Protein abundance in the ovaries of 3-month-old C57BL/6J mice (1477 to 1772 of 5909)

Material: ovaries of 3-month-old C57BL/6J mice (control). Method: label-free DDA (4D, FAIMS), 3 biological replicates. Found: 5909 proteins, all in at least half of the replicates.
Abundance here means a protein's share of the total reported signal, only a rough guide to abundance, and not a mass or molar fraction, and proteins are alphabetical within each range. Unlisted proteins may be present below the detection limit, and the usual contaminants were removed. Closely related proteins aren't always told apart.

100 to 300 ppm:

| gene name | description |
| --- | --- |
| Arf6 | ADP-ribosylation factor 6 |
| Arfgap2 | ADP-ribosylation factor GTPase-activating protein 2 |
| Arpc5 | Actin-related protein 2/3 complex subunit 5 |
| Atp13a1 | Endoplasmic reticulum transmembrane helix translocase |
| Atp6v1e1 | V-type proton ATPase subunit E 1 |
| Bzw2 | eIF5-mimic protein 1 |
| Cavin3 | Caveolae-associated protein 3 |
| Cbx5 | Chromobox protein homolog 5 |
| Cherp | Calcium homeostasis endoplasmic reticulum protein |
| Clic4 | Chloride intracellular channel protein 4 |
| Cul5 | Cullin-5 |
| Ddt | D-dopachrome decarboxylase |
| Dnai2 | Dynein axonemal intermediate chain 2 |
| Dpysl4 | Dihydropyrimidinase-related protein 4 |
| Emd | Emerin |
| Gtf3c4 | General transcription factor 3C polypeptide 4 |
| Hk2 | Hexokinase-2 |
| Ipo4 | Importin-4 |
| Isoc1 | Isochorismatase domain-containing protein 1 |
| Lrrc45 | Leucine-rich repeat-containing protein 45 |
| Lsm8 | U6 snRNA-associated Sm-like protein LSm8 |
| Mcm4 | DNA replication licensing factor MCM4 |
| Mlec | Malectin |
| Mndal | Myeloid cell nuclear differentiation antigen-like protein |
| Mocs3 | Adenylyltransferase and sulfurtransferase MOCS3 |
| Ncln | BOS complex subunit NCLN |
| Ndufs6 | NADH dehydrogenase [ubiquinone] iron-sulfur protein 6, mitochondrial |
| Nfia | Nuclear factor 1 A-type |
| Nipsnap2 | Protein NipSnap homolog 2 |
| Ogt | UDP-N-acetylglucosamine--peptide N-acetylglucosaminyltransferase 110 kDa subunit |
| Osbp | Oxysterol-binding protein 1 |
| Picalm | Phosphatidylinositol-binding clathrin assembly protein |
| Plpbp | Pyridoxal phosphate homeostasis protein |
| Plrg1 | Pleiotropic regulator 1 |
| Pnkp | Bifunctional polynucleotide phosphatase/kinase |
| Prpf31 | U4/U6 small nuclear ribonucleoprotein Prp31 |
| Prrc2c | Protein PRRC2C |
| Psmd8 | 26S proteasome non-ATPase regulatory subunit 8 |
| Ptprd | Receptor-type tyrosine-protein phosphatase delta |
| Rab1a | Ras-related protein Rab-1A |
| Rab8a | Ras-related protein Rab-8A |
| Rbbp9 | Serine hydrolase RBBP9 |
| Rbm25 | RNA-binding protein 25 |
| Rpa1 | Replication protein A 70 kDa DNA-binding subunit |
| Stom | Stomatin |
| Sugt1 | Protein SGT1 homolog |
| Thoc1 | THO complex subunit 1 |
| Trip12 | E3 ubiquitin-protein ligase TRIP12 |
| Ttc38 | Tetratricopeptide repeat protein 38 |
| Txndc17 | Thioredoxin domain-containing protein 17 |
| Uap1l1 | UDP-N-acetylhexosamine pyrophosphorylase-like protein 1 |
| Ubxn1 | UBX domain-containing protein 1 |
| Xrn2 | 5'-3' exoribonuclease 2 |
| Ykt6 | Synaptobrevin homolog YKT6 |

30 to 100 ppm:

| gene | protein name |
| --- | --- |
| Abcf1 | ATP-binding cassette sub-family F member 1 |
| Adck5 | Uncharacterized aarF domain-containing protein kinase 5 |
| Adss2 | Adenylosuccinate synthetase isozyme 2 |
| Afdn | Afadin |
| Afm | Afamin |
| Agk | Acylglycerol kinase, mitochondrial |
| Ago2 | Protein argonaute-2 |
| Aldh3a2 | Aldehyde dehydrogenase family 3 member A2 |
| Alg2 | Alpha-1,3/1,6-mannosyltransferase ALG2 |
| Ankfy1 | Rabankyrin-5 |
| Apool | MICOS complex subunit Mic27 |
| Appl1 | DCC-interacting protein 13-alpha |
| Arap1 | Arf-GAP with Rho-GAP domain, ANK repeat and PH domain-containing protein 1 |
| Arf4 | ADP-ribosylation factor 4 |
| Arglu1 | Arginine and glutamate-rich protein 1 |
| Ascc3 | Activating signal cointegrator 1 complex subunit 3 |
| Atad1 | Outer mitochondrial transmembrane helix translocase |
| Atp2b1 | Plasma membrane calcium-transporting ATPase 1 |
| Atp2b2 | Plasma membrane calcium-transporting ATPase 2 |
| Atrx | Transcriptional regulator ATRX |
| Btf3l4 | Transcription factor BTF3 homolog 4 |
| C4b | Complement C4-B |
| Cab39 | Calcium-binding protein 39 |
| Cacna2d1 | Voltage-dependent calcium channel subunit alpha-2/delta-1 |
| Ccdc47 | PAT complex subunit CCDC47 |
| Cd2ap | CD2-associated protein |
| Cdc16 | Cell division cycle protein 16 homolog |
| Chmp4b | Charged multivesicular body protein 4b |
| Chordc1 | Cysteine and histidine-rich domain-containing protein 1 |
| Chtop | Chromatin target of PRMT1 protein |
| Cisd1 | CDGSH iron-sulfur domain-containing protein 1 |
| Clybl | Citramalyl-CoA lyase, mitochondrial |
| Cmbl | Carboxymethylenebutenolidase homolog |
| Col18a1 | Collagen alpha-1(XVIII) chain |
| Col5a2 | Collagen alpha-2(V) chain |
| Comt | Catechol O-methyltransferase |
| Cope | Coatomer subunit epsilon |
| Cops6 | COP9 signalosome complex subunit 6 |
| Cpe | Carboxypeptidase E |
| Cpne1 | Copine-1 |
| Cpox | Oxygen-dependent coproporphyrinogen-III oxidase, mitochondrial |
| Cpsf6 | Cleavage and polyadenylation specificity factor subunit 6 |
| Cpsf7 | Cleavage and polyadenylation specificity factor subunit 7 |
| Crkl | Crk-like protein |
| Csad | Cysteine sulfinic acid decarboxylase |
| Csnk1a1 | Casein kinase I isoform alpha |
| Csnk2b | Casein kinase II subunit beta |
| Csrp2 | Cysteine and glycine-rich protein 2 |
| Cstf2 | Cleavage stimulation factor subunit 2 |
| Cyrib | CYFIP-related Rac1 interactor B |
| Dazap1 | DAZ-associated protein 1 |
| Ddx54 | ATP-dependent RNA helicase DDX54 |
| Dhrs4 | Dehydrogenase/reductase SDR family member 4 |
| Dis3 | Exosome complex exonuclease RRP44 |
| Dnaja1 | DnaJ homolog subfamily A member 1 |
| Dnajb4 | DnaJ homolog subfamily B member 4 |
| Dpcd | Protein DPCD |
| Dpm1 | Dolichol-phosphate mannosyltransferase subunit 1 |
| Dtd2 | D-aminoacyl-tRNA deacylase 2 |
| Dynll1 | Dynein light chain 1, cytoplasmic |
| Dyrk1a | Dual specificity tyrosine-phosphorylation-regulated kinase 1A |
| Eci2 | Enoyl-CoA delta isomerase 2 |
| Eif2a | Eukaryotic translation initiation factor 2A |
| Eif3k | Eukaryotic translation initiation factor 3 subunit K |
| Eif4h | Eukaryotic translation initiation factor 4H |
| Elp1 | Elongator complex protein 1 |
| Emc1 | ER membrane protein complex subunit 1 |
| Endod1 | Endonuclease domain-containing 1 protein |
| Fdft1 | Squalene synthase |
| Fkbp15 | FK506-binding protein 15 |
| Fkbp2 | Peptidyl-prolyl cis-trans isomerase FKBP2 |
| Fkbp9 | Peptidyl-prolyl cis-trans isomerase FKBP9 |
| Flii | Protein flightless-1 homolog |
| Flot2 | Flotillin-2 |
| Fmo5 | Flavin-containing monooxygenase 5 |
| Gamt | Guanidinoacetate N-methyltransferase |
| Gatm | Glycine amidinotransferase, mitochondrial |
| Gbp2 | Guanylate-binding protein 2 |
| Gcdh | Glutaryl-CoA dehydrogenase, mitochondrial |
| Gfm1 | Elongation factor G, mitochondrial |
| Ggct | Gamma-glutamylcyclotransferase |
| Gimap4 | GTPase IMAP family member 4 |
| Glrx3 | Glutaredoxin-3 |
| Glyr1 | Cytokine-like nuclear factor N-PAC |
| Gmds | GDP-mannose 4,6 dehydratase |
| Gna14 | Guanine nucleotide-binding protein subunit alpha-14 |
| Gnas | Guanine nucleotide-binding protein G(s) subunit alpha isoforms short |
| Gne | Bifunctional UDP-N-acetylglucosamine 2-epimerase/N-acetylmannosamine kinase |
| Grpel1 | GrpE protein homolog 1, mitochondrial |
| H2ac21 | Histone H2A type 2-B |
| Hpcal1 | Hippocalcin-like protein 1 |
| Hsd17b12 | Very-long-chain 3-oxoacyl-CoA reductase |
| Hspa2 | Heat shock-related 70 kDa protein 2 |
| Htt | Huntingtin |
| Iap | IgE-binding protein |
| Idi1 | Isopentenyl-diphosphate Delta-isomerase 1 |
| Ik | Protein Red |
| Ilkap | Integrin-linked kinase-associated serine/threonine phosphatase 2C |
| Inhca | Inhibitor of carbonic anhydrase |
| Ipo7 | Importin-7 |
| Ipo9 | Importin-9 |
| Itga1 | Integrin alpha-1 |
| Itpa | Inosine triphosphate pyrophosphatase |
| Itsn1 | Intersectin-1 |
| Kdm1a | Lysine-specific histone demethylase 1A |
| Kdm3b | Lysine-specific demethylase 3B |
| Khdrbs1 | KH domain-containing, RNA-binding, signal transduction-associated protein 1 |
| Kras | GTPase KRas |
| Lama1 | Laminin subunit alpha-1 |
| Lpcat3 | Lysophospholipid acyltransferase 5 |
| Lrrc20 | Leucine-rich repeat-containing protein 20 |
| Lrrc47 | Leucine-rich repeat-containing protein 47 |
| Lsm6 | U6 snRNA-associated Sm-like protein LSm6 |
| Lss | Lanosterol synthase |
| Lypla1 | Acyl-protein thioesterase 1 |
| Map2k2 | Dual specificity mitogen-activated protein kinase kinase 2 |
| Mat2b | Methionine adenosyltransferase 2 subunit beta |
| Mcm2 | DNA replication licensing factor MCM2 |
| Mcm7 | DNA replication licensing factor MCM7 |
| Mettl26 | Methyltransferase-like 26 |
| Mia2 | Melanoma inhibitory activity protein 2 |
| Mia3 | Transport and Golgi organization protein 1 homolog |
| Mmut | Methylmalonyl-CoA mutase, mitochondrial |
| Mprip | Myosin phosphatase Rho-interacting protein |
| Msh2 | DNA mismatch repair protein Msh2 |
| Msh6 | DNA mismatch repair protein Msh6 |
| Mta2 | Metastasis-associated protein MTA2 |
| Mtdh | Protein LYRIC |
| Mthfd1l | Monofunctional C1-tetrahydrofolate synthase, mitochondrial |
| Nadk2 | NAD kinase 2, mitochondrial |
| Naxe | NAD(P)H-hydrate epimerase |
| Ncbp1 | Nuclear cap-binding protein subunit 1 |
| Nceh1 | Neutral cholesterol ester hydrolase 1 |
| Ndufa6 | NADH dehydrogenase [ubiquinone] 1 alpha subcomplex subunit 6 |
| Ndufa7 | NADH dehydrogenase [ubiquinone] 1 alpha subcomplex subunit 7 |
| Ndufb9 | NADH dehydrogenase [ubiquinone] 1 beta subcomplex subunit 9 |
| Ndufs8 | NADH dehydrogenase [ubiquinone] iron-sulfur protein 8, mitochondrial |
| Nedd8 | Ubiquitin-like protein NEDD8 |
| Nherf2 | Na(+)/H(+) exchange regulatory cofactor NHE-RF2 |
| Niban2 | Protein Niban 2 |
| Nit1 | Deaminated glutathione amidase |
| Nmt2 | Glycylpeptide N-tetradecanoyltransferase 2 |
| Nrdc | Nardilysin |
| Nt5c | 5'(3')-deoxyribonucleotidase, cytosolic type |
| Nup37 | Nucleoporin Nup37 |
| Ociad1 | OCIA domain-containing protein 1 |
| Oxsr1 | Serine/threonine-protein kinase OSR1 |
| P06330 | Ig heavy chain V region AC38 205.12 |
| P4ha1 | Prolyl 4-hydroxylase subunit alpha-1 |
| Pacs1 | Phosphofurin acidic cluster sorting protein 1 |
| Papola | Poly(A) polymerase alpha |
| Papss1 | Bifunctional 3'-phosphoadenosine 5'-phosphosulfate synthase 1 |
| Pbrm1 | Protein polybromo-1 |
| Pcnt | Pericentrin |
| Pcyt2 | Ethanolamine-phosphate cytidylyltransferase |
| Pdhx | Pyruvate dehydrogenase protein X component, mitochondrial |
| Pdia5 | Protein disulfide-isomerase A5 |
| Pdlim5 | PDZ and LIM domain protein 5 |
| Pdxk | Pyridoxal kinase |
| Pgp | Glycerol-3-phosphate phosphatase |
| Phf5a | PHD finger-like domain-containing protein 5A |
| Phpt1 | 14 kDa phosphohistidine phosphatase |
| Plcd1 | 1-phosphatidylinositol 4,5-bisphosphate phosphodiesterase delta-1 |
| Plxnb1 | Plexin-B1 |
| Pmpcb | Mitochondrial-processing peptidase subunit beta |
| Pofut2 | GDP-fucose protein O-fucosyltransferase 2 |
| Pold1 | DNA polymerase delta catalytic subunit |
| Ppfibp1 | Liprin-beta-1 |
| Ppm1a | Protein phosphatase 1A |
| Ppm1g | Protein phosphatase 1G |
| Prkar1a | cAMP-dependent protein kinase type I-alpha regulatory subunit |
| Prkra | Interferon-inducible double-stranded RNA-dependent protein kinase activator A |
| Prpf3 | U4/U6 small nuclear ribonucleoprotein Prp3 |
| Prpf4 | U4/U6 small nuclear ribonucleoprotein Prp4 |
| Psmd4 | 26S proteasome non-ATPase regulatory subunit 4 |
| Psmg2 | Proteasome assembly chaperone 2 |
| Ptges2 | Prostaglandin E synthase 2 |
| Ptgr2 | Prostaglandin reductase 2 |
| Ptpn23 | Tyrosine-protein phosphatase non-receptor type 23 |
| Pxdn | Peroxidasin homolog |
| Qki | KH domain-containing RNA-binding protein QKI |
| Rab6a | Ras-related protein Rab-6A |
| Rad21 | Double-strand-break repair protein rad21 homolog |
| Rae1 | mRNA export factor |
| Rai14 | Ankycorbin |
| Rap1b | Ras-related protein Rap-1b |
| Rap1gds1 | Rap1 GTPase-GDP dissociation stimulator 1 |
| Raver1 | Ribonucleoprotein PTB-binding 1 |
| Rcn2 | Reticulocalbin-2 |
| Reep5 | Receptor expression-enhancing protein 5 |
| Rhot1 | Mitochondrial Rho GTPase 1 |
| Rnf20 | E3 ubiquitin-protein ligase BRE1A |
| Rpl36 | Large ribosomal subunit protein eL36 |
| Rprd1b | Regulation of nuclear pre-mRNA domain-containing protein 1B |
| Rusf1 | RUS family member 1 |
| S100a11 | Protein S100-A11 |
| Sap18 | Histone deacetylase complex subunit SAP18 |
| Sccpdh | Saccharopine dehydrogenase-like oxidoreductase |
| Sec23b | Protein transport protein Sec23B |
| Sec62 | Translocation protein SEC62 |
| Selenoo | Protein adenylyltransferase SelO, mitochondrial |
| Selenot | Thioredoxin reductase-like selenoprotein T |
| Sf1 | Splicing factor 1 |
| Shmt1 | Serine hydroxymethyltransferase, cytosolic |
| Slc4a1 | Band 3 anion transport protein |
| Slc7a5 | Large neutral amino acids transporter small subunit 1 |
| Snrpa1 | U2 small nuclear ribonucleoprotein A' |
| Snrpc | U1 small nuclear ribonucleoprotein C |
| Snrpd1 | Small nuclear ribonucleoprotein Sm D1 |
| Snw1 | SNW domain-containing protein 1 |
| Sorbs1 | Sorbin and SH3 domain-containing protein 1 |
| Spcs2 | Signal peptidase complex subunit 2 |
| Spta1 | Spectrin alpha chain, erythrocytic 1 |
| Srp68 | Signal recognition particle subunit SRP68 |
| Ssbp1 | Single-stranded DNA-binding protein, mitochondrial |
| Star | Steroidogenic acute regulatory protein, mitochondrial |
| Stat3 | Signal transducer and activator of transcription 3 |
| Stk3 | Serine/threonine-protein kinase 3 |
| Stk38 | Serine/threonine-protein kinase 38 |
| Stoml2 | Stomatin-like protein 2, mitochondrial |
| Stt3b | Dolichyl-diphosphooligosaccharide--protein glycosyltransferase subunit STT3B |
| Syap1 | Synapse-associated protein 1 |
| Tfrc | Transferrin receptor protein 1 |
| Tial1 | Nucleolysin TIAR |
| Tm9sf2 | Transmembrane 9 superfamily member 2 |
| Tmed2 | Transmembrane emp24 domain-containing protein 2 |
| Tmed4 | Transmembrane emp24 domain-containing protein 4 |
| Tmem126a | Transmembrane protein 126A |
| Tmem33 | Transmembrane protein 33 |
| Tmod3 | Tropomodulin-3 |
| Tmx1 | Thioredoxin-related transmembrane protein 1 |
| Tor1aip1 | Torsin-1A-interacting protein 1 |
| Tsfm | Elongation factor Ts, mitochondrial |
| Txndc12 | Thioredoxin domain-containing protein 12 |
| Ube2z | Ubiquitin-conjugating enzyme E2 Z |
| Unc45a | Protein unc-45 homolog A |
| Virma | Protein virilizer homolog |
| Wasf2 | Actin-binding protein WASF2 |
| Xpo7 | Exportin-7 |
| Xrcc5 | X-ray repair cross-complementing protein 5 |
| Zmpste24 | CAAX prenyl protease 1 homolog |
| Znf326 | DBIRD complex subunit ZNF326 |